# Arabidopsis thaliana Light-harvesting complex-like protein OHP2, chloroplastic (OHP2) [Q9FEC1]

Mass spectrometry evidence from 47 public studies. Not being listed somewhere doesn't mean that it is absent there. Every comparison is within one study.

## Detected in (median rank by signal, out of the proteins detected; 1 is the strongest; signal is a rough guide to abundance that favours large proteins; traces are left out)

- whole plant	#670 of 4500 (4 studies, 420 to 2600)
- leaf epidermis	#780 of 3700 (1 study)
- leaf	#680 of 2600 (12 studies, middle half 530 to 980)
- shoot	#990 of 4100 (4 studies, 760 to 1300)
- leaf epidermis (Arabidopsis thaliana with Fusarium graminearum)	#1100 of 3600 (1 study)
- seedling	#1100 of 3400 (12 studies, middle half 840 to 1300)
- rosette	#1300 of 4600 (2 studies, 1200 to 1500)
- phyllosphere (Methylobacterium extorquens with Arabidopsis thaliana)	#1200 of 2200 (1 study)
- seedling (Arabidopsis thaliana with Actinacidiphila cocklensis)	#1300 of 2400 (1 study)
- seedling (Arabidopsis thaliana with Actinacidiphila bryophytorum)	#1300 of 2400 (1 study)

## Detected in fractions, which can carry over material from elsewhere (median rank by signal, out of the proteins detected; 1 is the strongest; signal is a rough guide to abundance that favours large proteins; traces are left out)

- shoot, thylakoids	#100 of 2600 (1 study)
- leaf, thylakoid membranes	#100 of 1100 (3 studies, 97 to 160)
- chloroplasts	#200 of 3700 (1 study)
- leaf, thylakoid BN-PAGE band 2	#100 of 440 (1 study)
- leaf, thylakoid BN-PAGE band 1	#110 of 460 (1 study)
- thylakoid, stroma lamellae	#110 of 410 (1 study)
- leaf, chloroplasts	#330 of 1400 (1 study)

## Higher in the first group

- whole seedlings of Arabidopsis thaliana Col-0 grown 3 days in the dark | 24 h white light vs 0 h (etiolated) | 9.3× (n=3)
- whole seedlings of Arabidopsis thaliana Col-0 grown 3 days in the dark | 48 h white light vs 0 h (etiolated) | 30× (n=3)
- whole seedlings of Arabidopsis thaliana Col-0 grown 3 days in the dark | 72 h white light vs 0 h (etiolated) | 120× (n=3)
- whole seedlings of Arabidopsis thaliana Col-0 grown 3 days in the dark | 96 h white light vs 0 h (etiolated) | 120× (n=3)
- Arabidopsis thaliana cell suspension cultures | light-grown vs dark-grown | quantified only in light (n=4)

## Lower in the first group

- leaves of mature rosette of Arabidopsis thaliana | ciaf1-1 mutant vs wild type Col-0 | 1.4× (n=2)
- rosette leaves of hydroponically grown Arabidopsis thaliana Col-0 plants | simultaneous copper and iron deficiency vs control | 1.5× (n=4)
- seedlings of Arabidopsis thaliana Col-0 | gun1-101 clpc1 double mutant (20 days) vs wild type (11 days) | 1.7× (n=3)
- seedlings of Arabidopsis thaliana Col-0 | 150 mM NaCl for 2 days vs untreated, in Col-0 | 1.9× (n=3)
- whole Arabidopsis thaliana plants | var1-1 mutant vs wild type, under cold stress at 12 °C | quantified only in WT cold (n=3)
- shoots of 14-day-old Arabidopsis thaliana seedlings grown on MS Gelzan plates | proUBQ10::sfGFP-MfnG (OMY-producing) vs wild type | 2.6× (n=3)

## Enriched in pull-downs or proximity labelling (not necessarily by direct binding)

- GFP-trap pull-downs from rosette leaves of Arabidopsis thaliana 6 h after Pf0-1 avrRps4 infiltration | YFP-PAD4 pull-down vs YFP alone | 2.2× (n=4)
- GFP-trap pull-downs from rosette leaves of Arabidopsis thaliana 6 h after Pf0-1 avrRps4 infiltration | SAG101-YFP pull-down vs YFP alone | 2.5× (n=4)
- anti-GFP pull-downs from three-week-old Arabidopsis thaliana plants | SWP73B-YFP pull-down vs YFP-only control | 2.1× (n=6)